FLII, actin remodeling protein (FLII) in Gallus gallus

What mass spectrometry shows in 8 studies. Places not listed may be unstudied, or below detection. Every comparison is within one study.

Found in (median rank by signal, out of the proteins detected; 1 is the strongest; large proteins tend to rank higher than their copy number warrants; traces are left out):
bursa of Fabricius (Gallus gallus with Reticuloendotheliosis virus)	#780 of 5600 (1 study)
liver	#1800 of 5300 (1 study)
brain	#2100 of 6300 (1 study)
embryonic fibroblasts	#1300 of 2300 (1 study)
DT40 cells	#2300 of 5100 (2 studies, 2100 to 2600)
midbrain	#2600 of 5800 (1 study)
chondrogenic micromass culture	#2800 of 5900 (1 study)